# G2/M phase-specific E3 ubiquitin-protein ligase (G2E3), Homo sapiens

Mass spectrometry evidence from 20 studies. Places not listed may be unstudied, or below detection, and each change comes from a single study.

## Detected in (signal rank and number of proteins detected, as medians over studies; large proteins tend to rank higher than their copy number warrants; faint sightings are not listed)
  colon cancer cells	#3200 of 6100 (1 study)
  embryoid bodies	#4900 of 9500 (1 study)
  induced pluripotent stem cells	#4600 of 7900 (4 studies, 4300 to 4900)
  HEK293 cells	#5400 of 7700 (1 study)
  embryonic stem cells	#6000 of 9000 (1 study)

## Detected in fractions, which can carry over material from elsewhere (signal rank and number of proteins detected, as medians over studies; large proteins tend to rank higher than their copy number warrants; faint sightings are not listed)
  Huh7 cells, nucleus	#940 of 4200 (1 study)

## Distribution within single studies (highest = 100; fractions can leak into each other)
  LCC2 cells 100, HCC1954 cells 93, MCF7 cells 69, SK-BR-3 cells 67, down to BT-549 cells 53
  CAL-51 cells 100, SUM149PT cells 88, HCC1143 cells 78, HCC38 cells 76, down to HCC1419 cells 40

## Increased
  human HT-1080 fibrosarcoma cells; elesclomol with CuCl2 vs vehicle (DMSO): 1.4-fold (n=3)
  human IMR90 lung fibroblasts; 8 uM Bortezomib (4 h) vs untreated, proliferative cells: 3.5-fold (n=4)
  human IMR90 lung fibroblasts; 8 uM Bortezomib (4 h) vs untreated, senescent cells: quantified only in Senescent + Bortezomib (n=4)

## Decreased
  cultured human cells; covalent PIN1 inhibitor CL41 vs DMSO: 1.7-fold (n=2)
  cultured human cells; covalent PIN1 inhibitor CL71 vs DMSO: 1.8-fold (n=2)
  human HCT-116 colon cancer cells; CB039 (24 h) vs DMSO: 1.7-fold (n=4)
  human HCT-116 colon cancer cells; CB093 (24 h) vs DMSO: 1.8-fold (n=4)
  human HEK cells with inducible His-tagged SPG7; doxycycline-induced SPG7 E409Q vs uninduced (DMSO): 2.9-fold (n=5)
  human Huh7 hepatoma cells; MERS-CoV infection (24 h) vs mock: 1.5-fold (n=3)
  H9 human embryonic stem cells differentiating into induced neurons by NGN2 induction; day 2 vs day 0 of neuronal differentiation: 2.1-fold (n=2)
  H9 human embryonic stem cells differentiating into induced neurons by NGN2 induction; day 4 vs day 0 of neuronal differentiation: 3.4-fold (n=2)
  H9 human embryonic stem cells differentiating into induced neurons by NGN2 induction; day 6 vs day 0 of neuronal differentiation: 3.9-fold (n=2)
  H9 human embryonic stem cells differentiating into induced neurons by NGN2 induction; day 8 vs day 0 of neuronal differentiation: 3.3-fold (n=2); this study has 2 more such comparisons
  human induced pluripotent stem cells differentiated into keratinocytes in culture; day 17 of differentiation vs day 0: quantified only in Day 0 (n=5)
  human KOLF2.1J iPSCs differentiated into neurons in culture; day 3 of neuronal differentiation vs undifferentiated iPSCs: 2-fold (n=5)
  human NCI-H1944 lung adenocarcinoma cells; IFN-γ (24 h) vs no IFN-γ, both with negative control siRNA: 1.7-fold (n=3)
  human NCI-H1944 lung adenocarcinoma cells; IFN-γ (48 h) vs no IFN-γ, both with negative control siRNA: 1.4-fold (n=3)
  human NCI-H1944 lung adenocarcinoma cells; IFN-γ (24 h) vs no IFN-γ, both with PTP4A1 siRNA: 1.8-fold (n=3)
  human NCI-H1944 lung adenocarcinoma cells; IFN-γ (48 h) vs no IFN-γ, both with PTP4A1 siRNA: 1.6-fold (n=3)
  human PANC-1 pancreatic cancer cells; RMC-7977 (168 h) vs DMSO: 1.6-fold (n=3)

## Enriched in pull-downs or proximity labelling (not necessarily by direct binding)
  Ni-NTA pull-downs of RNF4-TULIP2 constructs from human U2OS cells; RNF4-TULIP2 pull-down vs RNF4-TULIP2-ΔGG pull-down: quantified only in RNF4-TULIP2 (n=2)

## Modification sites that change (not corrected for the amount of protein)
  S319 phosphorylation (Q7L622): human HepG2 cells; 10% serum (10 min) vs untreated: 6.5-fold lower (n=4)